**SMPDL3B (Isoform of A0A9L0T0B4, Sphingomyelin phosphodiesterase acid like 3B), Equus caballus**

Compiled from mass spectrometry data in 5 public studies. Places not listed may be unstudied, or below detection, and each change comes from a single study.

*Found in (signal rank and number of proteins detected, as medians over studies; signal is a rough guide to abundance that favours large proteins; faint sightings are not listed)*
* left atrium — #1400 of 2800 (2 studies, 1200 to 1700)
* right atrium — #1700 of 3000 (1 study)
* left ventricle — #2300 of 3600 (2 studies, 1600 to 2900)
* superficial digital flexor tendon — #3000 of 4600 (1 study)
* right ventricle — #3100 of 4600 (1 study)

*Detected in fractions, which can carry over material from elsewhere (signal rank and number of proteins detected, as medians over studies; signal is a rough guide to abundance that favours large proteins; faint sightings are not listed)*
* blood plasma, depleted of abundant proteins — #230 of 930 (1 study)